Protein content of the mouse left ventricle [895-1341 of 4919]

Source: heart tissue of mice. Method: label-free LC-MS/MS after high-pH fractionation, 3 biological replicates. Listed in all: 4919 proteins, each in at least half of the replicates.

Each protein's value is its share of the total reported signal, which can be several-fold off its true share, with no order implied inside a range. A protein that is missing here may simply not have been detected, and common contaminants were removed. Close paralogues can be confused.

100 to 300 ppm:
• Acsf3
• Actn1
• Ap1b1
• Arpc1a
• Arpc2
• Asph
• Cand1
• Capn2
• Ccdc90b
• Cdh2
• Ciapin1
• Cops2
• Cpox
• Csrp1
• Cttn
• Cyb5a
• Ddx39b
• Epb41
• Gbe1
• Gdi1
• Gpt
• Gpx1
• Hnrnph1
• Iars1
• Iqgap1
• L2hgdh
• Lmcd1
• Manf
• Mix23
• Mlip
• Msrb3
• Myh3
• Nap1l4
• Oplah
• Palmd
• Pgd
• Pgm5
• Ppbp
• Prep
• Psmd1
• Psmd3
• Ranbp1
• Rpl29
• Rpl36a
• Rtn2
• S100a13
• Sgcb
• Slc25a20
• Twf2
• Txnrd1
• Usp14
• Usp48
• Vwa5a
• Yars1

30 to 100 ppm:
• Abcb7 (Iron-sulfur clusters transporter ABCB7, mitochondrial)
• Abcb8 (Mitochondrial potassium channel ATP-binding subunit)
• Abce1 (ATP-binding cassette sub-family E member 1)
• Acacb (Acetyl-CoA carboxylase 2)
• Acot7 (Cytosolic acyl coenzyme A thioester hydrolase)
• Acp6 (Lysophosphatidic acid phosphatase type 6)
• Acta2/Actg2 (Actin, aortic smooth muscle)
• Actr2 (Actin-related protein 2)
• Acy1 (aminoacylase 1)
• Afm (Afamin)
• Agk (Acylglycerol kinase, mitochondrial)
• Ahsa1 (Activator of 90 kDa heat shock protein ATPase homolog 1)
• Aimp2 (Aminoacyl tRNA synthase complex-interacting multifunctional protein 2)
• Akap1 (A-kinase anchor protein 1, mitochondrial)
• Akap12 (A-kinase anchor protein 12)
• Alad (Delta-aminolevulinic acid dehydratase)
• Aldh7a1 (Alpha-aminoadipic semialdehyde dehydrogenase)
• Aldh9a1 (4-trimethylaminobutyraldehyde dehydrogenase)
• Amacr (Alpha-methylacyl-CoA racemase)
• Ampd3 (AMP deaminase 3)
• Ank3 (Ankyrin-3)
• Ap2a2 (AP-2 complex subunit alpha-2)
• Ap2m1 (AP-2 complex subunit mu)
• Apeh (acylpeptide hydrolase)
• Apmap (Adipocyte plasma membrane-associated protein)
• Arhgdib (Rho GDP-dissociation inhibitor 2)
• Armc1 (Armadillo repeat-containing protein 1)
• Arpc1b (Actin-related protein 2/3 complex subunit 1B)
• Arpc3 (Actin-related protein 2/3 complex subunit 3)
• Art3 (ADP-ribosyltransferase 3)
• As3mt (Arsenite methyltransferase)
• Atp2b1 (Plasma membrane calcium-transporting ATPase 1)
• Atp5mk (ATP synthase F(0) complex subunit k, mitochondrial)
• Atp6v1a (V-type proton ATPase catalytic subunit A)
• Atp6v1b2 (V-type proton ATPase subunit B, brain isoform)
• B2m (Beta-2-microglobulin)
• Bag6 (Large proline-rich protein BAG6)
• Blmh (Bleomycin hydrolase)
• Blvra (Biliverdin reductase A)
• Bola1 (BolA-like protein 1)
• Bzw2 (eIF5-mimic protein 1)
• C4b (Complement C4-B)
• C5 (Complement C5)
• C9 (Complement component C9)
• Capg (capping protein (actin filament), gelsolin-like)
• Capns1 (Calpain small subunit 1)
• Caprin1 (Caprin-1)
• Capzb (F-actin-capping protein subunit beta)
• Ccdc25 (Coiled-coil domain-containing protein 25)
• Cdc37 (Hsp90 co-chaperone Cdc37)
• Cdv3 (Protein CDV3)
• Cfd (Complement factor D)
• Cfi (Complement factor I)
• Chchd6 (MICOS complex subunit Mic25)
• Chmp4b (Charged multivesicular body protein 4b)
• Chordc1 (Cysteine and histidine-rich domain-containing protein 1)
• Ckap5 (cytoskeleton associated protein 5)
• Clasp1 (CLIP associating protein 1)
• Clic1 (Chloride intracellular channel protein 1)
• Clpb (Mitochondrial disaggregase)
• Clpx (ATP-dependent clpX-like chaperone, mitochondrial)
• Cltb (Clathrin light chain B)
• Cmc2 (COX assembly mitochondrial protein 2 homolog)
• Cmpk1 (cytidine monophosphate (UMP-CMP) kinase 1)
• Cnpy2 (Protein canopy homolog 2)
• Coa3 (Cytochrome c oxidase assembly factor 3 homolog, mitochondrial)
• Coa7 (Cytochrome c oxidase assembly factor 7)
• Col6a1 (Collagen alpha-1(VI) chain)
• Col6a2 (Collagen alpha-2(VI) chain)
• Comt (Catechol O-methyltransferase)
• Copa (Coatomer subunit alpha)
• Cops3 (COP9 signalosome complex subunit 3)
• Coro1a (Coronin-1A)
• Coro1b (Coronin-1B)
• Coro1c (Coronin-1C)
• Cox20 (Cytochrome c oxidase assembly protein COX20, mitochondrial)
• Cox7a2 (Cytochrome c oxidase subunit 7A2, mitochondrial)
• Cryz (Quinone oxidoreductase)
• Csde1 (Cold shock domain-containing protein E1)
• Csnk2a1 (Casein kinase II subunit alpha)
• Csrp2 (Cysteine and glycine-rich protein 2)
• Cst3 (Cystatin-C)
• Ctbp1 (C-terminal-binding protein 1)
• Ctnna3 (Catenin alpha-3)
• Ctnnb1 (Catenin beta-1)
• Ctnnd1 (Catenin delta-1)
• Cul5 (cullin 5)
• Dap3 (death associated protein 3)
• Ddah2 (Putative hydrolase DDAH2)
• Dhdh (Trans-1,2-dihydrobenzene-1,2-diol dehydrogenase)
• Dhrs11 (Dehydrogenase/reductase SDR family member 11)
• Dmac2l (ATP synthase subunit s, mitochondrial)
• Dtna (dystrobrevin alpha)
• Dusp3 (Dual specificity protein phosphatase 3)
• Dync1i2 (Cytoplasmic dynein 1 intermediate chain 2)
• Dynll2 (Dynein light chain 2, cytoplasmic)
• Dynlrb1 (Dynein light chain roadblock-type 1)
• Echdc2 (Enoyl-CoA hydratase domain-containing protein 2, mitochondrial)
• Ecpas (Proteasome adapter and scaffold protein ECM29)
• Ecsit (ECSIT homolog (Drosophila))
• Eea1 (Early endosome antigen 1)
• Ehbp1l1 (EH domain binding protein 1-like 1)
• Eif1 (Eukaryotic translation initiation factor 1)
• Eif2s1 (Eukaryotic translation initiation factor 2 subunit 1)
• Eif2s2 (Eukaryotic translation initiation factor 2 subunit 2)
• Eif3b (Eukaryotic translation initiation factor 3 subunit B)
• Eif3c (Eukaryotic translation initiation factor 3 subunit C)
• Eif3g (Eukaryotic translation initiation factor 3 subunit G)
• Eif3h (Eukaryotic translation initiation factor 3 subunit H)
• Eif3i (Eukaryotic translation initiation factor 3 subunit I)
• Eif3j1/Eif3j2 (Eukaryotic translation initiation factor 3 subunit J-A)
• Eif4b (Eukaryotic translation initiation factor 4B)
• Eif4e (Eukaryotic translation initiation factor 4E)
• Eif4g2 (eukaryotic translation initiation factor 4, gamma 2)
• Eif4h (Eukaryotic translation initiation factor 4H)
• Eif5 (Eukaryotic translation initiation factor 5)
• Eml1 (Echinoderm microtubule-associated protein-like 1)
• Epb41l2 (Band 4.1-like protein 2)
• Erp44 (Endoplasmic reticulum resident protein 44)
• Etf1 (Eukaryotic peptide chain release factor subunit 1)
• Etfrf1 (Electron transfer flavoprotein regulatory factor 1)
• F13a1 (Coagulation factor XIII A chain)
• Fah (Fumarylacetoacetase)
• Fam210a (Protein FAM210A)
• Farsb (Phenylalanine--tRNA ligase beta subunit)
• Fblim1 (Filamin-binding LIM protein 1)
• Fbp2 (Fructose-1,6-bisphosphatase isozyme 2)
• Fdx1 (Adrenodoxin, mitochondrial)
• Fhod3 (FH1/FH2 domain-containing protein 3)
• Fscn1 (Fascin)
• Fxn (Frataxin, mitochondrial)
• Fxr1 (RNA-binding protein FXR1)
• Ganab (Neutral alpha-glucosidase AB)
• Gfm2 (Ribosome-releasing factor 2, mitochondrial)
• Gimap4 (GTPase IMAP family member 4)
• Gja1 (Gap junction alpha-1 protein)
• Gk (Glycerol kinase)
• Glrx (Glutaredoxin-1)
• Gls (Glutaminase kidney isoform, mitochondrial)
• Gm5884 (predicted pseudogene 5884)
• Gmfb (Glia maturation factor beta)
• Gmps (GMP synthase [glutamine-hydrolyzing])
• Gnai2 (Guanine nucleotide-binding protein G(i) subunit alpha-2)
• Gnas (Guanine nucleotide-binding protein G(s) subunit alpha isoforms XLas)
• Gnb1 (Guanine nucleotide-binding protein G(I)/G(S)/G(T) subunit beta-1)
• Gng12 (Guanine nucleotide-binding protein G(I)/G(S)/G(O) subunit gamma-12)
• Gng5 (Guanine nucleotide-binding protein G(I)/G(S)/G(O) subunit gamma-5)
• Gps1 (G protein pathway suppressor 1)
• Gstm7 (Glutathione S-transferase Mu 7)
• Gvin1 (Interferon-induced very large GTPase 1)
• Gys1 (Glycogen [starch] synthase, muscle)
• H1-1 (Histone H1.1)
• Hars1 (Histidine--tRNA ligase, cytoplasmic)
• Hccs (Holocytochrome c-type synthase)
• Hmgb2 (High mobility group protein B2)
• Hmox2 (Heme oxygenase 2)
• Hnrnpa0 (Heterogeneous nuclear ribonucleoprotein A0)
• Hopx (Homeodomain-only protein)
• Hp (Haptoglobin)
• Hrg (histidine-rich glycoprotein)
• Hscb (HscB iron-sulfur cluster co-chaperone homolog (E. coli))
• Hspa12b (Heat shock 70 kDa protein 12B)
• Hspa1a/Hspa1b (Heat shock 70 kDa protein 1A)
• Hspb8 (Heat shock protein beta-8)
• Htra2 (Serine protease HTRA2, mitochondrial)
• Huwe1 (HECT, UBA and WWE domain containing 1)
• Hyou1 (Hypoxia up-regulated protein 1)
• Ighg2c (immunoglobulin heavy constant gamma 2C)
• Impdh2 (Inosine-5'-monophosphate dehydrogenase 2)
• Isca2 (Iron-sulfur cluster assembly 2 homolog, mitochondrial)
• Iscu (Iron-sulfur cluster assembly enzyme ISCU)
• Itga6 (Integrin alpha-6)
• Itih4 (inter alpha-trypsin inhibitor, heavy chain 4)
• Khdrbs1 (KH domain-containing, RNA-binding, signal transduction-associated protein 1)
• Klhl41 (Kelch-like protein 41)
• Kpna3 (Importin subunit alpha-4)
• Kyat1 (Kynurenine--oxoglutarate transaminase 1)
• Lama4 (Laminin subunit alpha-4)
• Lars1 (Leucine--tRNA ligase, cytoplasmic)
• Lars2 (Probable leucine--tRNA ligase, mitochondrial)
• Lasp1 (LIM and SH3 domain protein 1)
• Ldhd (Probable D-lactate dehydrogenase, mitochondrial)
• Limch1 (LIM and calponin homology domains-containing protein 1)
• Lman1 (Protein ERGIC-53)
• Lrpap1 (Alpha-2-macroglobulin receptor-associated protein)
• Lyrm4 (LYR motif-containing protein 4)
• Lyrm7 (Complex III assembly factor LYRM7)
• Lzic (Protein LZIC)
• Map2k1 (Dual specificity mitogen-activated protein kinase kinase 1)
• Map2k4 (Dual specificity mitogen-activated protein kinase kinase 4)
• Map7d1 (MAP7 domain-containing protein 1)
• Mapre1 (Microtubule-associated protein RP/EB family member 1)
• Mars1 (Methionine--tRNA ligase, cytoplasmic)
• Mat2a (S-adenosylmethionine synthase isoform type-2)
• Mavs (Mitochondrial antiviral-signaling protein)
• Mbnl1 (muscleblind-like 1 (Drosophila))
• Mdp1 (Magnesium-dependent phosphatase 1)
• Memo1 (mediator of cell motility 1)
• Metap2 (Methionine aminopeptidase 2)
• Mff (Mitochondrial fission factor)
• Micos13 (MICOS complex subunit MIC13)
• Mmab (Corrinoid adenosyltransferase MMAB)
• Mpc1 (Mitochondrial pyruvate carrier 1)
• Mpc2 (Mitochondrial pyruvate carrier 2)
• Mpst (3-mercaptopyruvate sulfurtransferase)
• Mrpl1 (mitochondrial ribosomal protein L1)
• Mrpl11 (Large ribosomal subunit protein uL11m)
• Mrpl15 (Large ribosomal subunit protein uL15m)
• Mrpl22 (Large ribosomal subunit protein uL22m)
• Mrpl27 (Large ribosomal subunit protein bL27m)
• Mrpl28 (Large ribosomal subunit protein bL28m)
• Mrpl3 (Large ribosomal subunit protein uL3m)
• Mrpl30 (Large ribosomal subunit protein uL30m)
• Mrpl39 (Large ribosomal subunit protein mL39)
• Mrpl41 (Large ribosomal subunit protein mL41)
• Mrpl43 (mitochondrial ribosomal protein L43)
• Mrpl46 (Large ribosomal subunit protein mL46)
• Mrps15 (Small ribosomal subunit protein uS15m)
• Mrps22 (Small ribosomal subunit protein mS22)
• Mrps30 (Large ribosomal subunit protein mL65)
• Mrps31 (Small ribosomal subunit protein mS31)
• Mrps34 (Small ribosomal subunit protein mS34)
• Mrps35 (mitochondrial ribosomal protein S35)
• Mrps9 (Small ribosomal subunit protein uS9m)
• Mt1 (Metallothionein-1)
• Mtarc2 (Mitochondrial amidoxime reducing component 2)
• Mtch2 (Mitochondrial carrier homolog 2)
• Mtfp1 (Mitochondrial fission process protein 1)
• Mtfr1l (Mitochondrial fission regulator 1-like)
• Mtif2 (Translation initiation factor IF-2, mitochondrial)
• Myh9 (Myosin-9)
• Myl6 (Myosin light polypeptide 6)
• Mylk (myosin, light polypeptide kinase)
• Myo18a (myosin XVIIIA)
• Naa15 (N(alpha)-acetyltransferase 15, NatA auxiliary subunit)
• Nadk2 (NAD kinase 2, mitochondrial)
• Napa (Alpha-soluble NSF attachment protein)
• Ndufa3 (NADH dehydrogenase [ubiquinone] 1 alpha subcomplex subunit 3)
• Ndufaf4 (NADH dehydrogenase [ubiquinone] 1 alpha subcomplex assembly factor 4)
• Nedd4 (E3 ubiquitin-protein ligase NEDD4)
• Nfu1 (NFU1 iron-sulfur cluster scaffold homolog (S. cerevisiae))
• Nhlrc2 (NHL repeat-containing protein 2)
• Nid2 (Nidogen-2)
• Nmnat3 (Nicotinamide/nicotinic acid mononucleotide adenylyltransferase 3)
• Nol3 (Nucleolar protein 3)
• Nsf (Vesicle-fusing ATPase)
• Nudc (Nuclear migration protein nudC)
• Nudt2 (Bis(5'-nucleosyl)-tetraphosphatase [asymmetrical])
• Nup133 (Nuclear pore complex protein Nup133)
• Obsl1 (obscurin-like 1)
• Opa3 (Optic atrophy 3 protein homolog)
• Orm1 (Alpha-1-acid glycoprotein 1)
• Osbp (Oxysterol-binding protein 1)
• Otub1 (Ubiquitin thioesterase OTUB1)
• Oxsm (3-oxoacyl-[acyl-carrier-protein] synthase, mitochondrial)
• Pacsin3 (Protein kinase C and casein kinase II substrate protein 3)
• Pak2 (Serine/threonine-protein kinase PAK 2)
• Palld (Palladin)
• Pam16 (Mitochondrial import inner membrane translocase subunit TIM16)
• Pdcd5 (Programmed cell death protein 5)
• Pdp1 (pyruvate dehyrogenase phosphatase catalytic subunit 1)
• Pdpr (Pyruvate dehydrogenase phosphatase regulatory subunit, mitochondrial)
• Pdxk (Pyridoxal kinase)
• Pex19 (Peroxisomal biogenesis factor 19)
• Pf4 (Platelet factor 4)
• Phospho1 (Phosphoethanolamine/phosphocholine phosphatase)
• Picalm (Phosphatidylinositol-binding clathrin assembly protein)
• Pitpna (Phosphatidylinositol transfer protein alpha isoform)
• Plin2 (Perilipin-2)
• Plin5 (Perilipin-5)
• Pls3 (Plastin-3)
• Pmm2 (Phosphomannomutase 2)
• Pnp (purine-nucleoside phosphorylase)
• Podxl (Podocalyxin)
• Por (NADPH--cytochrome P450 reductase)
• Ppm1a (Protein phosphatase 1A)
• Ppm1b (protein phosphatase 1B, magnesium dependent, beta isoform)
• Ppp1r12b (protein phosphatase 1, regulatory (inhibitor) subunit 12B)
• Ppp1r2 (Protein phosphatase inhibitor 2)
• Ppp1r7 (Protein phosphatase 1 regulatory subunit 7)
• Ppp2ca (Serine/threonine-protein phosphatase 2A catalytic subunit alpha isoform)
• Ppp5c (Serine/threonine-protein phosphatase 5)
• Prkaca (cAMP-dependent protein kinase catalytic subunit alpha)
• Psmb2 (Proteasome subunit beta type-2)
• Psmb4 (Proteasome subunit beta type-4)
• Psmb5 (Proteasome subunit beta type-5)
• Psmb6 (Proteasome subunit beta type-6)
• Psmb7 (Proteasome subunit beta type-7)
• Psmd13 (26S proteasome non-ATPase regulatory subunit 13)
• Psmd14 (26S proteasome non-ATPase regulatory subunit 14)
• Psmd4 (26S proteasome non-ATPase regulatory subunit 4)
• Psmd6 (26S proteasome non-ATPase regulatory subunit 6)
• Psmd9 (26S proteasome non-ATPase regulatory subunit 9)
• Psme2 (Proteasome activator complex subunit 2)
• Ptges3 (Prostaglandin E synthase 3)
• Ptma (Prothymosin alpha)
• Ptrh2 (Peptidyl-tRNA hydrolase 2, mitochondrial)
• Pura (Transcriptional activator protein Pur-alpha)
• Pyurf (Protein preY, mitochondrial)
• Rab10 (Ras-related protein Rab-10)
• Rab11b/Rab11a (Ras-related protein Rab-11B)
• Rab14 (Ras-related protein Rab-14)
• Rab1b (Ras-related protein Rab-1B)
• Rab6a (Ras-related protein Rab-6A)
• Rad23a (RAD23a homolog (S. cerevisiae))
• Ranbp2 (E3 SUMO-protein ligase RanBP2)
• Rcsd1 (CapZ-interacting protein)
• Rnf114 (E3 ubiquitin-protein ligase RNF114)
• Rock2 (Rho-associated coiled-coil containing protein kinase 2)
• Rpl37 (Large ribosomal subunit protein eL37)
• Rpl9 (Large ribosomal subunit protein uL6)
• Rps24 (Small ribosomal subunit protein eS24)
• Rsu1 (Ras suppressor protein 1)
• Rtn4 (Reticulon-4)
• S100a11 (Protein S100-A11)
• S100a6 (Protein S100-A6)
• Samhd1 (Deoxynucleoside triphosphate triphosphohydrolase SAMHD1)
• Sar1a (SAR1 gene homolog A (S. cerevisiae))
• Sars (seryl-aminoacyl-tRNA synthetase)
• Sco1 (Protein SCO1 homolog, mitochondrial)
• Scrn3 (Secernin-3)
• Sdr39u1 (Epimerase family protein SDR39U1)
• Sec23a (Protein transport protein Sec23A)
• Septin11 (Septin-11)
• Septin9 (Septin-9)
• Serhl (Serine hydrolase-like protein)
• Serpinb6b (serine (or cysteine) peptidase inhibitor, clade B, member 6b)
• Sgca (Alpha-sarcoglycan)
• Sh3bgr (SH3 domain-binding glutamic acid-rich protein)
• Sh3glb1 (Endophilin-B1)
• Sh3glb2 (Endophilin-B2)
• Sh3kbp1 (SH3 domain-containing kinase-binding protein 1)
• Skp1 (S-phase kinase-associated protein 1)
• Slc12a7 (Solute carrier family 12 member 7)
• Slc25a22 (Mitochondrial glutamate carrier 1)
• Slk (STE20-like serine/threonine-protein kinase)
• Smarca5 (SWI/SNF-related matrix-associated actin-dependent regulator of chromatin subfamily A member 5)
• Snx2 (Sorting nexin-2)
• Snx3 (sorting nexin 3)
• Sorbs1 (sorbin and SH3 domain containing 1)
• Sord (Sorbitol dehydrogenase)
• Spag9 (C-Jun-amino-terminal kinase-interacting protein 4)
• Spg7 (Mitochondrial inner membrane m-AAA protease component paraplegin)
• Sqor (Sulfide:quinone oxidoreductase, mitochondrial)
• Sri (Sorcin)
• Srsf3 (Serine/arginine-rich splicing factor 3)
• Ssbp1 (Single-stranded DNA-binding protein, mitochondrial)
• Strap (Serine-threonine kinase receptor-associated protein)
• Sugt1 (Protein SGT1 homolog)
• Sumo2 (Small ubiquitin-related modifier 2)
• Syne2 (Nesprin-2)
• Tardbp (TAR DNA-binding protein 43)
• Tars1 (Threonine--tRNA ligase 1, cytoplasmic)
• Tars3 (Threonine--tRNA ligase 2, cytoplasmic)
• Tbca (Tubulin-specific chaperone A)
• Tfrc (Transferrin receptor protein 1)
• Tigar (Fructose-2,6-bisphosphatase TIGAR)
• Timm8b (Mitochondrial import inner membrane translocase subunit Tim8 B)
• Tjp1 (Tight junction protein 1)
• Tmed10 (Transmembrane emp24 domain-containing protein 10)
• Tnni3k (Serine/threonine-protein kinase TNNI3K)
• Tom1l2 (TOM1-like protein 2)
• Tpd52l2 (Tumor protein D54)
• Tpm3-rs7 (tropomyosin 3, related sequence 7)
• Tpp2 (Tripeptidyl-peptidase 2)
• Tppp3 (Tubulin polymerization-promoting protein family member 3)
• Tpr (Nucleoprotein TPR)
• Trim28 (Transcription intermediary factor 1-beta)
• Trim54 (Tripartite motif-containing protein 54)
• Trim55 (Tripartite motif-containing 55)
• Trip10 (Cdc42-interacting protein 4)
• Tst (Thiosulfate sulfurtransferase)
• Ttc38 (Tetratricopeptide repeat protein 38)
• Tubb2b (Tubulin beta-2B chain)
• Txn2 (Thioredoxin, mitochondrial)
• Txndc17 (Thioredoxin domain-containing protein 17)
• Ubap2l (Ubiquitin-associated protein 2-like)
• Ube2m (NEDD8-conjugating enzyme Ubc12)
• Ubr4 (E3 ubiquitin-protein ligase UBR4)
• Ubxn1 (UBX domain protein 1)
• Uchl1 (Ubiquitin carboxyl-terminal hydrolase isozyme L1)
• Uggt1 (UDP-glucose:glycoprotein glucosyltransferase 1)
• Upf1 (Regulator of nonsense transcripts 1)
• Uso1 (General vesicular transport factor p115)
• Vars1 (Valine--tRNA ligase)
• Vps13c (Intermembrane lipid transfer protein VPS13C)
• Vps29 (Vacuolar protein sorting-associated protein 29)
• Vps35 (Vacuolar protein sorting-associated protein 35)
• Vtn (Vitronectin)
• Xpnpep1 (X-prolyl aminopeptidase (aminopeptidase P) 1, soluble)
• Ybx1 (Y-box-binding protein 1)
• Ybx3 (Y-box-binding protein 3)
• Zyx (Zyxin)